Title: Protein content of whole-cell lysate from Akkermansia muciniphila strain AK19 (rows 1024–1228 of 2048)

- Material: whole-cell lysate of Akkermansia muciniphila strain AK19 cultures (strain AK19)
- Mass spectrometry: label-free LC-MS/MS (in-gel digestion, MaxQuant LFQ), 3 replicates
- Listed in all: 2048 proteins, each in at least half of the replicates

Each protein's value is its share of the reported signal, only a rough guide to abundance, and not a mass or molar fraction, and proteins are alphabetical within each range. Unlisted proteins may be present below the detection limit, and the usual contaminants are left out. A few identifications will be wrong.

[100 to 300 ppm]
gene_or_accession	protein_name
ruvB	Holliday junction branch migration complex subunit RuvB
WP_012419511.1	amidophosphoribosyltransferase
WP_022196908.1	ATP-binding cassette domain-containing protein
WP_022197934.1	hypothetical protein
WP_022198758.1	molybdopterin-dependent oxidoreductase
WP_022396016.1	ribonuclease P protein component
WP_022396019.1	pyridoxamine 5-phosphate oxidase
WP_022396320.1	UDP-N-acetylmuramate:L-alanyl-gamma-D-glutamyl-meso-diaminopimelate ligase
WP_022396370.1	translational GTPase TypA
WP_022396377.1	aminoglycoside phosphotransferase family protein
WP_022397257.1	sigma-70 family RNA polymerase sigma factor
WP_094140362.1	SEL1-like repeat protein
WP_094140850.1	DUF1573 domain-containing protein
WP_102722098.1	serine protease
WP_102734639.1	pyrroline-5-carboxylate reductase
WP_102734814.1	single-strand selective monofunctional uracil-DNA glycosylase
WP_102734947.1	UDP-N-acetylmuramate:L-alanyl-gamma-D-glutamyl-meso-diaminopimelate ligase
WP_128153744.1	hypothetical protein
WP_128153784.1	hypothetical protein
WP_128153785.1	hypothetical protein
WP_128153807.1	hypothetical protein
WP_128157585.1	hypothetical protein
WP_161994061.1	L,D-transpeptidase
WP_162000099.1	hypothetical protein
WP_197736704.1	HDOD domain-containing protein
WP_205572125.1	DUF3320 domain-containing protein
WP_240454377.1	methionyl-tRNA formyltransferase

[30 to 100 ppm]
gene_or_accession	name
Amuc_0017	Glycosyl hydrolase family 109 protein 1
bioB	Biotin synthase
folE2	GTP cyclohydrolase FolE2
mnmA	tRNA-specific 2-thiouridylase MnmA
rimO	Ribosomal protein uS12 methylthiotransferase RimO
thiM	Hydroxyethylthiazole kinase
WP_012419071.1	prephenate dehydratase
WP_012419159.1	metallophosphatase family protein
WP_012419296.1	MBL fold metallo-hydrolase
WP_012419713.1	D-alanine--D-alanine ligase
WP_012419746.1	hypothetical protein
WP_012419774.1	translational GTPase TypA
WP_012419825.1	acyl-CoA thioesterase
WP_012419834.1	3-isopropylmalate dehydrogenase
WP_012419844.1	NAD(P)-dependent glycerol-3-phosphate dehydrogenase
WP_012419985.1	polyphosphate kinase 1
WP_012420095.1	cell division protein ZapB
WP_012420104.1	ankyrin repeat domain-containing protein
WP_012420594.1	RIP metalloprotease RseP
WP_012420604.1	hypothetical protein
WP_012420730.1	low molecular weight protein arginine phosphatase
WP_012420745.1	succinate--CoA ligase subunit alpha
WP_012420806.1	glycine--tRNA ligase
WP_012420841.1	NAD(P)H-dependent oxidoreductase
WP_012420842.1	MerR family transcriptional regulator
WP_012420843.1	YhcH/YjgK/YiaL family protein
WP_012420991.1	homoserine dehydrogenase
WP_012421052.1	MarR family transcriptional regulator
WP_012421152.1	nickel-dependent hydrogenase large subunit
WP_022196945.1	alanine racemase
WP_022196979.1	chorismate synthase
WP_022197109.1	2-succinyl-5-enolpyruvyl-6-hydroxy-3-cyclohexene-1-carboxylic-acid synthase
WP_022197205.1	siderophore ABC transporter substrate-binding protein
WP_022197382.1	sodium ion-translocating decarboxylase subunit beta
WP_022197439.1	ATP-binding cassette domain-containing protein
WP_022197798.1	HAD hydrolase-like protein
WP_022197801.1	glutamine-hydrolyzing GMP synthase
WP_022197844.1	tRNA (guanosine(37)-N1)-methyltransferase TrmD
WP_022197848.1	SagB/ThcOx family dehydrogenase
WP_022197916.1	ferrous iron transport protein B
WP_022197918.1	heme-binding domain-containing protein
WP_022198411.1	DNA polymerase III subunit alpha
WP_022198413.1	thiamine phosphate synthase
WP_022198474.1	sialate O-acetylesterase
WP_022198480.1	hypothetical protein
WP_022198638.1	hypothetical protein
WP_022198792.1	alpha-amylase family glycosyl hydrolase
WP_022395916.1	SulP family inorganic anion transporter
WP_022395958.1	bifunctional proline dehydrogenase/L-glutamate gamma-semialdehyde dehydrogenase
WP_022396048.1	cysteine synthase A
WP_022396544.1	ABC transporter ATP-binding protein
WP_022396577.1	DNA polymerase III subunit alpha
WP_022396588.1	carbamoyl-phosphate synthase large subunit
WP_022396626.1	DNA-directed RNA polymerase subunit omega
WP_022396814.1	transketolase
WP_022396915.1	exodeoxyribonuclease III
WP_022397290.1	valine--pyruvate transaminase
WP_022397519.1	ABC transporter ATP-binding protein/permease
WP_022397971.1	efflux RND transporter periplasmic adaptor subunit
WP_022398063.1	YggS family pyridoxal phosphate-dependent enzyme
WP_022398102.1	3-dehydroquinate synthase
WP_022398201.1	lipoyl synthase
WP_022398202.1	heme-binding domain-containing protein
WP_031929976.1	carbohydrate kinase
WP_031930669.1	TatD family hydrolase
WP_031930870.1	tetratricopeptide repeat protein
WP_042447583.1	diadenylate cyclase CdaA
WP_046434374.1	UDP-2,3-diacylglucosamine diphosphatase LpxI
WP_046434574.1	phosphopyruvate hydratase
WP_046434838.1	rhodanese-like domain-containing protein
WP_046435420.1	UMP kinase
WP_046435985.1	hypothetical protein
WP_046436662.1	low molecular weight phosphotyrosine protein phosphatase
WP_046437075.1	hypothetical protein
WP_046437574.1	LL-diaminopimelate aminotransferase
WP_046437840.1	DUF4332 domain-containing protein
WP_094139120.1	phosphoenolpyruvate--protein phosphotransferase
WP_094139541.1	phenylalanine--tRNA ligase subunit alpha
WP_094139574.1	AGE family epimerase/isomerase
WP_094139605.1	tryptophanase
WP_094140457.1	Mur ligase family protein
WP_094140779.1	M23 family metallopeptidase
WP_102721039.1	3-deoxy-manno-octulosonate cytidylyltransferase
WP_102721107.1	HD domain-containing protein
WP_102721172.1	cysteine--tRNA ligase
WP_102721242.1	16S rRNA (adenine(1518)-N(6)/adenine(1519)-N(6))-dimethyltransferase RsmA
WP_102721282.1	phosphoenolpyruvate carboxykinase (GTP)
WP_102721317.1	ATP-binding cassette domain-containing protein
WP_102721363.1	2-C-methyl-D-erythritol 4-phosphate cytidylyltransferase
WP_102721367.1	fumarylacetoacetate hydrolase family protein
WP_102721845.1	HDIG domain-containing protein
WP_102721907.1	quinone-dependent dihydroorotate dehydrogenase
WP_102721920.1	hypothetical protein
WP_102721968.1	aldo/keto reductase
WP_102722039.1	7-cyano-7-deazaguanine synthase QueC
WP_102722090.1	metallophosphatase family protein
WP_102722199.1	hypothetical protein
WP_102722339.1	efflux RND transporter permease subunit
WP_102722484.1	L,D-transpeptidase
WP_102722579.1	FAD-binding protein
WP_102722694.1	penicillin-binding transpeptidase domain-containing protein
WP_102722706.1	peptide deformylase
WP_102722768.1	D-hexose-6-phosphate mutarotase
WP_102722791.1	inositol monophosphatase
WP_102722827.1	50S ribosomal protein L11 methyltransferase
WP_102722909.1	SagB/ThcOx family dehydrogenase
WP_102728775.1	NUDIX domain-containing protein
WP_102732006.1	haloacid dehalogenase-like hydrolase
WP_102732332.1	squalene/phytoene synthase family protein
WP_102732387.1	polyphosphate kinase 2 family protein
WP_102732485.1	asparagine--tRNA ligase
WP_102733303.1	hypothetical protein
WP_102733476.1	sulfatase
WP_102733637.1	adenosylmethionine--8-amino-7-oxononanoate transaminase
WP_102733731.1	protein phosphatase 2C domain-containing protein
WP_102733761.1	DUF1015 family protein
WP_102733842.1	protein arginine kinase
WP_102733974.1	efflux RND transporter periplasmic adaptor subunit
WP_102733982.1	peptide-methionine (R)-S-oxide reductase MsrB
WP_102734159.1	glutamine-hydrolyzing carbamoyl-phosphate synthase small subunit
WP_102734160.1	GDP-L-fucose synthase
WP_102734186.1	hypothetical protein
WP_102734439.1	terpene cyclase/mutase family protein
WP_102734531.1	NADH-quinone oxidoreductase subunit L
WP_102734532.1	NADH-quinone oxidoreductase subunit J
WP_102734591.1	class I SAM-dependent rRNA methyltransferase
WP_102734652.1	efflux RND transporter permease subunit
WP_102734697.1	tyrosine-protein kinase
WP_102734717.1	excinuclease ABC subunit UvrA
WP_102734736.1	FRG domain-containing protein
WP_102734792.1	HAD family hydrolase
WP_102734807.1	discoidin domain-containing protein
WP_102734827.1	1-deoxy-D-xylulose-5-phosphate synthase
WP_102734882.1	hypothetical protein
WP_102734923.1	hypothetical protein
WP_102734938.1	undecaprenyldiphospho-muramoylpentapeptide beta-N-acetylglucosaminyltransferase
WP_102734963.1	sugar-binding protein
WP_102735006.1	biosynthetic arginine decarboxylase
WP_102739549.1	hypothetical protein
WP_102744340.1	translation elongation factor 4
WP_102747662.1	class I SAM-dependent RNA methyltransferase
WP_102749284.1	sulfatase
WP_123044040.1	bifunctional metallophosphatase/5-nucleotidase
WP_128153485.1	hypothetical protein
WP_128153536.1	hypothetical protein
WP_128153743.1	ankyrin repeat domain-containing protein
WP_128153802.1	type I restriction-modification system subunit M
WP_128157605.1	EF-hand domain-containing protein
WP_143245890.1	hypothetical protein
WP_146017867.1	hypothetical protein
WP_146018190.1	C4-type zinc ribbon domain-containing protein
WP_146018227.1	dihydroorotase
WP_146018248.1	bifunctional oligoribonuclease/PAP phosphatase NrnA
WP_146018276.1	hypothetical protein
WP_161994076.1	FtsX family ABC transporter permease
WP_161994077.1	peptidylprolyl isomerase
WP_161994082.1	SHD1 domain-containing protein
WP_161994109.1	UDP-N-acetylmuramoyl-tripeptide--D-alanyl-D-alanine ligase
WP_161994122.1	discoidin domain-containing protein
WP_161994151.1	DNA methyltransferase
WP_161994166.1	sel1 repeat family protein
WP_162610410.1	family 20 glycosylhydrolase
WP_180970984.1	glycoside hydrolase N-terminal domain-containing protein
WP_180971021.1	MBL fold metallo-hydrolase
WP_180971071.1	redoxin domain-containing protein
WP_180971081.1	MFS transporter
WP_180971111.1	VacB/RNase II family 3-5 exoribonuclease
WP_180971781.1	discoidin domain-containing protein
WP_205575918.1	autotransporter domain-containing protein
WP_218957854.1	peptide deformylase
WP_232051442.1	thiamine pyrophosphate-binding protein
WP_232051465.1	transcription termination factor Rho
WP_240454292.1	2-C-methyl-D-erythritol 2,4-cyclodiphosphate synthase
WP_240454296.1	Amuc_1434 family mucin 2-degrading aspartic protease
WP_240454298.1	guanylate kinase
WP_240454363.1	tRNA pseudouridine(55) synthase TruB
WP_260734473.1	NADH-quinone oxidoreductase subunit H
xseB	Exodeoxyribonuclease 7 small subunit